## Secreted proteins in conditioned medium from untreated human fibroblasts [1-198 of 397]

Conditioned medium was collected from untreated human fibroblasts, concentrated and analysed by label-free proteomics. These cells were the baseline for a study of senescence caused by the Salmonella typhoid toxin, a genotoxin that damages host DNA. Senescent cells release a secretome that can arrest the growth of neighbouring cells.

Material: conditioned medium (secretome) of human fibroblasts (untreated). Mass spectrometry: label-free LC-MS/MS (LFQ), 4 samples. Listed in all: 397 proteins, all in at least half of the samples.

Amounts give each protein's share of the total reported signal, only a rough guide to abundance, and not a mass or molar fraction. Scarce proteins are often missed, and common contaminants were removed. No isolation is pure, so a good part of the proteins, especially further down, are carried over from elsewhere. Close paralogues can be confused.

| Rank | Gene name | Accession | Name | Abundance (%) | Annotated in |
| --- | --- | --- | --- | --- | --- |
| 1 | FN1 | P02751 | Fibronectin | 9.9 | secreted and extracellular space |
| 2 | SERPINE1 | P05121 | Plasminogen activator inhibitor 1 | 6.7 | secreted |
| 3 | PLAU | P00749 | Urokinase-type plasminogen activator | 4.5 | secreted |
| 4 | ACTB | P60712 | Actin, cytoplasmic 1 | 3.9 | cytoplasm and cytoskeleton |
| 5 | CCN2 | P29279 | CCN family member 2 | 3.7 | secreted and extracellular space |
| 6 | NUCB1 | Q02818 | Nucleobindin-1 | 3.3 | Golgi and cytoplasm |
| 7 | HSPA8 | P11142 | Heat shock cognate 71 kDa protein | 3.2 | cytoplasm and melanosome |
| 8 | HSPA1B/HSPA1A | P0DMV9 | Heat shock 70 kDa protein 1B | 3 | cytoplasm and cytoskeleton |
| 9 | THBS1 | P07996 | Thrombospondin-1 | 2.7 | secreted and cell surface |
| 10 | PKM | P14618 | Pyruvate kinase PKM | 2.4 | cytoplasm and nucleus |
| 11 | QSOX1 | O00391 | Sulfhydryl oxidase 1 | 2.4 | Golgi and secreted |
| 12 | LAMB3 | Q13751 | Laminin subunit beta-3 | 2.3 | secreted and extracellular space |
| 13 | SPP1 | P10451 | Osteopontin | 2 | secreted |
| 14 | CLSTN1 | O94985 | Calsyntenin-1 | 1.8 | postsynaptic cell membrane and endoplasmic reticulum |
| 15 | MMP2 | P08253 | 72 kDa type IV collagenase | 1.8 | secreted and extracellular space |
| 16 | INHBA | P08476 | Inhibin beta A chain | 1.7 | secreted |
| 17 | HSPA6 | P17066 | Heat shock 70 kDa protein 6 | 1.5 |  |
| 18 | SDF4 | Q9BRK5 | 45 kDa calcium-binding protein | 1.4 | Golgi and cytoplasm |
| 19 | CLEC11A | Q9Y240 | C-type lectin domain family 11 member A | 1.2 | cytoplasm and secreted |
| 20 | PPIA | P62937 | Peptidyl-prolyl cis-trans isomerase A | 1.2 | cytoplasm and secreted |
| 21 | SEMA7A | O75326 | Semaphorin-7A | 1.1 | cell membrane |
| 22 | LAMC2 | Q13753 | Laminin subunit gamma-2 | 1.1 | secreted and extracellular space |
| 23 | ALDOA | P04075 | Fructose-bisphosphate aldolase A | 1 | cytoplasm and myofibril |
| 24 | TIMP2 | P16035 | Metalloproteinase inhibitor 2 | 0.99 | secreted |
| 25 | CST3 | P01034 | Cystatin-C | 0.94 | secreted |
| 26 | EFEMP1 | Q12805 | EGF-containing fibulin-like extracellular matrix protein 1 | 0.93 | secreted and extracellular space |
| 27 | GAPDH | P04406 | Glyceraldehyde-3-phosphate dehydrogenase | 0.91 | cytoplasm and cytosol |
| 28 | TPI1 | P60174 | Triosephosphate isomerase | 0.89 | cytoplasm |
| 29 | MMP14 | P50281 | Matrix metalloproteinase-14 | 0.86 | cell membrane and melanosome |
| 30 | ENO1 | P06733 | Alpha-enolase | 0.86 | cytoplasm and cell membrane |
| 31 | APP | P05067 | Amyloid-beta precursor protein | 0.85 | cell membrane and membrane |
| 32 | STC1 | P52823 | Stanniocalcin-1 | 0.76 | secreted |
| 33 | PFN1 | P07737 | Profilin-1 | 0.7 | cytoplasm and cytoskeleton |
| 34 | PLAT | P00750 | Tissue-type plasminogen activator | 0.68 | secreted and extracellular space |
| 35 | VIM | P08670 | Vimentin | 0.61 | cytoplasm and cytoskeleton |
| 36 | VCL | P18206 | Vinculin | 0.57 | cell membrane and cell junction |
| 37 | TIMP1 | P01033 | Metalloproteinase inhibitor 1 | 0.54 | secreted |
| 38 | COL4A2 | P08572 | Collagen alpha-2(IV) chain | 0.53 | secreted and extracellular space |
| 39 | FBN1 | P35555 | Fibrillin-1 | 0.52 | secreted and extracellular space |
| 40 | HSP90AB1 | P08238 | Heat shock protein HSP 90-beta | 0.51 | cytoplasm and melanosome |
| 41 | MSN | P26038 | Moesin | 0.49 | cell membrane and cytoplasm |
| 42 | ACTN4 | O43707 | Alpha-actinin-4 | 0.47 | nucleus and cytoplasm |
| 43 | FLNA | P21333 | Filamin-A | 0.4 | cytoplasm and cell cortex |
| 44 | PDIA3 | P30101 | Protein disulfide-isomerase A3 | 0.38 | endoplasmic reticulum and melanosome |
| 45 | SPARC | P13213 | SPARC | 0.37 | secreted and extracellular space |
| 46 | TNFRSF10B | O14763 | Tumor necrosis factor receptor superfamily member 10B | 0.32 | membrane |
| 47 | FKBP1A | P62942 | Peptidyl-prolyl cis-trans isomerase FKBP1A | 0.32 | cytoplasm and cytosol |
| 48 | LTBP1 | Q14766 | Latent-transforming growth factor beta-binding protein 1 | 0.29 | secreted and extracellular space |
| 49 | HLA-A | P04439 | HLA class I histocompatibility antigen, A alpha chain | 0.29 | cell membrane and endoplasmic reticulum |
| 50 | CFL1 | P23528 | Cofilin-1 | 0.28 | nucleus and cytoplasm |
| 51 | MMP1 | P03956 | Interstitial collagenase | 0.28 | secreted and extracellular space |
| 52 | LDHB | P07195 | L-lactate dehydrogenase B chain | 0.27 | cytoplasm and mitochondrion |
| 53 | TKT | P29401 | Transketolase | 0.27 |  |
| 54 | PSAP | P07602 | Prosaposin | 0.27 | lysosome and secreted |
| 55 | STC2 | O76061 | Stanniocalcin-2 | 0.27 | secreted |
| 56 | CDH13 | P55290 | Cadherin-13 | 0.26 | cell membrane and cytoplasm |
| 57 | SRPX | P78539 | Sushi repeat-containing protein SRPX | 0.26 | cell surface |
| 58 | ACTN1 | P12814 | Alpha-actinin-1 | 0.26 | cytoplasm and cytoskeleton |
| 59 | RPLP2 | P05387 | Large ribosomal subunit protein P2 | 0.25 |  |
| 60 | PRDX1 | Q06830 | Peroxiredoxin-1 | 0.25 | cytoplasm and melanosome |
| 61 | ANXA2/ANXA2P2 | P07355 | Annexin A2 | 0.24 | secreted and extracellular space |
| 62 | SERPINE2 | P07093 | Glia-derived nexin | 0.24 | secreted and extracellular space |
| 63 | PAM | P19021 | Peptidyl-glycine alpha-amidating monooxygenase | 0.24 | cytoplasmic vesicle and secretory vesicle membrane |
| 64 | LDHA | P00338 | L-lactate dehydrogenase A chain | 0.24 | cytoplasm |
| 65 | EEF1A1P5/EEF1A1 | Q5VTE0 | Putative elongation factor 1-alpha-like 3 | 0.23 | cytoplasm |
| 66 | CCDC80 | Q76M96 | Coiled-coil domain-containing protein 80 | 0.23 | secreted and extracellular space |
| 67 | DAG1 | Q14118 | Dystroglycan 1 | 0.23 | secreted and extracellular space |
| 68 | CAP1 | Q01518 | Adenylyl cyclase-associated protein 1 | 0.22 | cell membrane |
| 69 | YWHAZ | P63104 | 14-3-3 protein zeta/delta | 0.22 | cytoplasm and melanosome |
| 70 | SFPQ | P23246 | Splicing factor, proline- and glutamine-rich | 0.21 | nucleus and cytoplasm |
| 71 | TLN1 | Q9Y490 | Talin-1 | 0.21 | cell projection and ruffle membrane |
| 72 | CCN1 | O00622 | CCN family member 1 | 0.2 | secreted |
| 73 | UBA52 | P63048 | Ubiquitin-ribosomal protein eL40 fusion protein | 0.19 | cytoplasm and nucleus |
| 74 | GDF15 | Q99988 | Growth/differentiation factor 15 | 0.19 | secreted |
| 75 | NME2 | P22392 | Nucleoside diphosphate kinase B | 0.18 | cytoplasm and cell projection |
| 76 | STIP1 | P31948 | Stress-induced-phosphoprotein 1 | 0.18 | cytoplasm and nucleus |
| 77 | HSPA5 | P11021 | Endoplasmic reticulum chaperone BiP | 0.18 | endoplasmic reticulum and melanosome |
| 78 | COL18A1 | P39060 | Collagen alpha-1(XVIII) chain | 0.18 | secreted and extracellular space |
| 79 | LASP1 | Q14847 | LIM and SH3 domain protein 1 | 0.17 | cytoplasm and cell cortex |
| 80 | TAGLN2 | P37802 | Transgelin-2 | 0.17 |  |
| 81 | APOC3 | P19035 | Apolipoprotein C-III | 0.16 | secreted |
| 82 | ANXA1 | P04083 | Annexin A1 | 0.16 | nucleus and cytoplasm |
| 83 | LMNA | P02545 | Prelamin-A/C | 0.16 | nucleus and nucleoplasm |
| 84 | NUDC | Q9Y266 | Nuclear migration protein nudC | 0.16 | cytoplasm and cytoskeleton |
| 85 | ECM1 | Q16610 | Extracellular matrix protein 1 | 0.15 | secreted and extracellular space |
| 86 | VEGFA | P15692 | Vascular endothelial growth factor A, long form | 0.15 | cytoplasm and nucleus |
| 87 | DNAJB11 | Q9UBS4 | DnaJ homolog subfamily B member 11 | 0.15 | endoplasmic reticulum |
| 88 | PLOD2 | O00469 | Procollagen-lysine,2-oxoglutarate 5-dioxygenase 2 | 0.15 | rough endoplasmic reticulum membrane |
| 89 | PLOD1 | Q02809 | Procollagen-lysine,2-oxoglutarate 5-dioxygenase 1 | 0.14 | rough endoplasmic reticulum membrane |
| 90 | B2M | P61769 | Beta-2-microglobulin | 0.14 | secreted and cell surface |
| 91 | HSP90AA1 | P07900 | Heat shock protein HSP 90-alpha | 0.14 | nucleus and cytoplasm |
| 92 | LOXL2 | Q9Y4K0 | Lysyl oxidase homolog 2 | 0.14 | secreted and extracellular space |
| 93 | PLOD3 | O60568 | Multifunctional procollagen lysine hydroxylase and glycosyltransferase LH3 | 0.14 | rough endoplasmic reticulum and endoplasmic reticulum |
| 94 | PGK1 | P00558 | Phosphoglycerate kinase 1 | 0.14 | cytoplasm and cytosol |
| 95 | THBS4 | Q3SWW8 | Thrombospondin-4 | 0.14 | endoplasmic reticulum and sarcoplasmic reticulum |
| 96 | EFEMP2 | O95967 | EGF-containing fibulin-like extracellular matrix protein 2 | 0.13 | secreted and extracellular space |
| 97 | GRN | P28799 | Progranulin | 0.13 | secreted and lysosome |
| 98 | HNRNPA2B1 | P22626 | Heterogeneous nuclear ribonucleoproteins A2/B1 | 0.13 | nucleus and nucleoplasm |
| 99 | HHIP | Q96QV1 | Hedgehog-interacting protein | 0.13 | cell membrane and secreted |
| 100 | ALAD | Q58DK5 | Delta-aminolevulinic acid dehydratase | 0.12 | cytoplasm and cytosol |
| 101 | FAM3C | Q92520 | Protein FAM3C | 0.12 | secreted and cytoplasmic vesicle |
| 102 | MDH1 | P40925 | Malate dehydrogenase, cytoplasmic | 0.12 | cytoplasm and cytosol |
| 103 | TPM2 | Q5TCU3 | Tropomyosin beta chain | 0.12 |  |
| 104 | LGALS1 | P09382 | Galectin-1 | 0.12 | secreted and extracellular space |
| 105 | TPM3 | A0A087WWU8 | Tropomyosin alpha-3 chain | 0.12 |  |
| 106 | EDIL3 | O43854 | EGF-like repeat and discoidin I-like domain-containing protein 3 | 0.11 | secreted |
| 107 | RCN3 | Q2KJ39 | Reticulocalbin-3 | 0.11 | endoplasmic reticulum |
| 108 | FABP5 | Q01469 | Fatty acid-binding protein 5 | 0.11 | cytoplasm and nucleus |
| 109 | NPC2 | P61916 | NPC intracellular cholesterol transporter 2 | 0.11 | secreted and endoplasmic reticulum |
| 110 | COL12A1 | Q99715 | Collagen alpha-1(XII) chain | 0.11 | secreted and extracellular space |
| 111 | DPYS | Q14117 | Dihydropyrimidinase | 0.11 |  |
| 112 | ALDOC | P09972 | Fructose-bisphosphate aldolase C | 0.1 |  |
| 113 | TINAGL1 | Q9GZM7 | Tubulointerstitial nephritis antigen-like | 0.1 | secreted |
| 114 | ERH | Q3SZC0 | Enhancer of rudimentary homolog | 0.1 | nucleus |
| 115 | CPE | P16870 | Carboxypeptidase E | 0.097 | cytoplasmic vesicle and secretory vesicle |
| 116 | YWHAG | P68252 | 14-3-3 protein gamma | 0.096 | cytoplasm and cytosol |
| 117 | PCBP2 | Q15366 | Poly(rC)-binding protein 2 | 0.096 | nucleus and cytoplasm |
| 118 | HSPH1 | Q92598 | Heat shock protein 105 kDa | 0.094 | cytoplasm |
| 119 | CTSB | P07858 | Cathepsin B | 0.091 | lysosome and melanosome |
| 120 | CFH | P08603 | Complement factor H | 0.086 | secreted |
| 121 | LAMC1 | P11047 | Laminin subunit gamma-1 | 0.085 | secreted and extracellular space |
| 122 | CEMIP | Q8WUJ3 | Cell migration-inducing and hyaluronan-binding protein | 0.084 | nucleus and cytoplasm |
| 123 | CTSL | P07711 | Procathepsin L | 0.083 | lysosome and apical cell membrane |
| 124 | HNRNPK | P61978 | Heterogeneous nuclear ribonucleoprotein K | 0.082 | cytoplasm and nucleus |
| 125 | FSTL3 | O95633 | Follistatin-related protein 3 | 0.081 | secreted and nucleus |
| 126 | CLSTN3 | Q9BQT9 | Calsyntenin-3 | 0.079 | postsynaptic cell membrane and endoplasmic reticulum |
| 127 | LCP1 | P13796 | Plastin-2 | 0.078 | cytoplasm and cytoskeleton |
| 128 | TUBA1D/TUBA1C | Q2HJ86 | Tubulin alpha-1D chain | 0.077 | cytoplasm and cytoskeleton |
| 129 | RUVBL1 | Q9Y265 | RuvB-like 1 | 0.077 | nucleus and nucleoplasm |
| 130 | ADAM10 | O14672 | Disintegrin and metalloproteinase domain-containing protein 10 | 0.076 | cell membrane and Golgi |
| 131 | LTBP3 | Q9NS15 | Latent-transforming growth factor beta-binding protein 3 | 0.075 | secreted and extracellular space |
| 132 | NID1 | P14543 | Nidogen-1 | 0.074 | secreted and extracellular space |
| 133 | AMIGO2 | Q86SJ2 | Amphoterin-induced protein 2 | 0.073 | cell membrane and nucleus |
| 134 | VCP | P55072 | Transitional endoplasmic reticulum ATPase | 0.072 | cytoplasm and cytosol |
| 135 | HSPE1 | P61604 | 10 kDa heat shock protein, mitochondrial | 0.072 | mitochondrion |
| 136 | ILF3 | Q12906 | Interleukin enhancer-binding factor 3 | 0.071 | nucleus and nucleolus |
| 137 | H2AC14/H2AC12/H2AJ/… | Q99878 | Histone H2A type 1-J | 0.071 | nucleus and chromosome |
| 138 | FLNB | O75369 | Filamin-B | 0.071 | cytoplasm and cell cortex |
| 139 | CHAD | O15335 | Chondroadherin | 0.07 | secreted and extracellular space |
| 140 | EEF1B2 | P24534 | Elongation factor 1-beta | 0.068 |  |
| 141 | ST13/ST13P5/ST13P4 | P50502 | Hsc70-interacting protein | 0.068 | cytoplasm |
| 142 | GSTP1 | P09211 | Glutathione S-transferase P | 0.068 | cytoplasm and mitochondrion |
| 143 | DSP | P15924 | Desmoplakin | 0.066 | cell junction and desmosome |
| 144 | IGFBP4 | Q05716 | Insulin-like growth factor-binding protein 4 | 0.066 | secreted |
| 145 | P4HB | P07237 | Protein disulfide-isomerase | 0.065 | endoplasmic reticulum and melanosome |
| 146 | CXCL3/CXCL2 | P19876 | C-X-C motif chemokine 3 | 0.065 | secreted |
| 147 | NARS1 | O43776 | Asparagine--tRNA ligase, cytoplasmic | 0.064 | cytoplasm |
| 148 | HNRNPA1 | P09867 | Heterogeneous nuclear ribonucleoprotein A1 | 0.064 | nucleus and cytoplasm |
| 149 | CNTN1 | Q28106 | Contactin-1 | 0.063 | cell membrane |
| 150 | NRP1 | O14786 | Neuropilin-1 | 0.062 | secreted and mitochondrion |
| 151 | NAA50 | Q9GZZ1 | N-alpha-acetyltransferase 50 | 0.062 | cytoplasm and nucleus |
| 152 | LMAN2 | Q12907 | Vesicular integral-membrane protein VIP36 | 0.061 | endoplasmic reticulum and Golgi |
| 153 | DKK3 | Q9UBP4 | Dickkopf-related protein 3 | 0.06 | secreted |
| 154 | SEMA3C | Q99985 | Semaphorin-3C | 0.06 | secreted |
| 155 | PRDX6 | P30041 | Peroxiredoxin-6 | 0.059 | cytoplasm and lysosome |
| 156 | NUTF2 | Q32KP9 | Nuclear transport factor 2 | 0.059 | cytoplasm and cytosol |
| 157 | NUCB2 | P80303 | Nucleobindin-2 | 0.059 | Golgi and membrane |
| 158 | DNAJB1 | P25685 | DnaJ homolog subfamily B member 1 | 0.059 | cytoplasm and nucleus |
| 159 | MYL6 | P60661 | Myosin light polypeptide 6 | 0.059 |  |
| 160 | CSRP1 | P21291 | Cysteine and glycine-rich protein 1 | 0.058 | nucleus |
| 161 | CRIM1 | Q9NZV1 | Cysteine-rich motor neuron 1 protein | 0.058 | secreted and cell membrane |
| 162 | CLIC1 | O00299 | Chloride intracellular channel protein 1 | 0.058 | nucleus and cytoplasm |
| 163 | PVR | P15151 | Poliovirus receptor | 0.057 | cell membrane and secreted |
| 164 | RCN1 | Q15293 | Reticulocalbin-1 | 0.056 | endoplasmic reticulum |
| 165 | EEF1G | P26641 | Elongation factor 1-gamma | 0.056 |  |
| 166 | GDI2 | P50395 | Rab GDP dissociation inhibitor beta | 0.055 | cytoplasm and membrane |
| 167 | VEGFC | P49767 | Vascular endothelial growth factor C | 0.055 | secreted |
| 168 | RBMX | P38159 | RNA-binding motif protein, X chromosome | 0.053 | nucleus |
| 169 | MMP3 | P08254 | Stromelysin-1 | 0.05 | secreted and extracellular space |
| 170 | NRG1 | Q02297 | Pro-neuregulin-1, membrane-bound isoform | 0.05 | cell membrane and secreted |
| 171 | G3BP1 | Q13283 | Ras GTPase-activating protein-binding protein 1 | 0.05 | cytoplasm and cytosol |
| 172 | SRSF1 | Q0VCY7 | Serine/arginine-rich splicing factor 1 | 0.049 | cytoplasm and nucleus |
| 173 | PARK7 | Q99497 | Parkinson disease protein 7 | 0.049 | cell membrane and cytoplasm |
| 174 | PARP1 | P09874 | Poly [ADP-ribose] polymerase 1 | 0.049 | chromosome and nucleus |
| 175 | PTX3 | P26022 | Pentraxin-related protein PTX3 | 0.049 | secreted |
| 176 | TP53I3 | Q53FA7 | Quinone oxidoreductase PIG3 | 0.049 |  |
| 177 | CORO1C | Q9ULV4 | Coronin-1C | 0.048 | cell membrane and cell projection |
| 178 | CLTC | Q00610 | Clathrin heavy chain 1 | 0.047 | cytoplasmic vesicle membrane and membrane |
| 179 | PDIA4 | P13667 | Protein disulfide-isomerase A4 | 0.047 | endoplasmic reticulum and melanosome |
| 180 | FSTL1 | Q58D84 | Follistatin-related protein 1 | 0.046 | secreted |
| 181 | CALR | P27797 | Calreticulin | 0.045 | endoplasmic reticulum and cytoplasm |
| 182 | TUBB4B/TUBB6 | Q3MHM5 | Tubulin beta-4B chain | 0.045 | cytoplasm and cytoskeleton |
| 183 | EEF1D | P29692 | Elongation factor 1-delta | 0.045 | nucleus |
| 184 | EEF2 | P13639 | Elongation factor 2 | 0.045 | cytoplasm and nucleus |
| 185 | ILF2 | Q12905 | Interleukin enhancer-binding factor 2 | 0.045 | nucleus and nucleolus |
| 186 | PCBP1 | Q5E9A3 | Poly(rC)-binding protein 1 | 0.044 | nucleus and cytoplasm |
| 187 | HNRNPC | P07910 | Heterogeneous nuclear ribonucleoproteins C1/C2 | 0.044 | nucleus |
| 188 | CDH11 | P55287 | Cadherin-11 | 0.044 | cell membrane |
| 189 | EIF5A | Q6EWQ7 | Eukaryotic translation initiation factor 5A-1 | 0.043 | cytoplasm and nucleus |
| 190 | HMGB1 | P10103 | High mobility group protein B1 | 0.043 | nucleus and chromosome |
| 191 | HSPD1 | P10809 | 60 kDa heat shock protein, mitochondrial | 0.043 | mitochondrion |
| 192 | SEPTIN2 | Q15019 | Septin-2 | 0.042 | cytoplasm and cytoskeleton |
| 193 | FUS | Q28009 | RNA-binding protein FUS | 0.042 | nucleus |
| 194 | PGD | P52209 | 6-phosphogluconate dehydrogenase, decarboxylating | 0.042 | cytoplasm |
| 195 | AHNAK | Q09666 | Neuroblast differentiation-associated protein AHNAK | 0.041 | nucleus |
| 196 | ZYX | Q15942 | Zyxin | 0.041 | cytoplasm and cytoskeleton |
| 197 | PSMB1 | P20618 | Proteasome subunit beta type-1 | 0.041 | cytoplasm and nucleus |
| 198 | HNRNPD | Q14103 | Heterogeneous nuclear ribonucleoprotein D0 | 0.041 | nucleus and cytoplasm |

Fibronectin, plasminogen activator inhibitor 1, urokinase, CCN2 and thrombospondin-1 lead the list. Most of these are matrix or protease-system proteins that TGFβ signalling induces in fibroblasts. Cytoplasmic proteins such as actin, HSC70 and glycolytic enzymes also appear, which is common in conditioned media because some material leaks from the cells.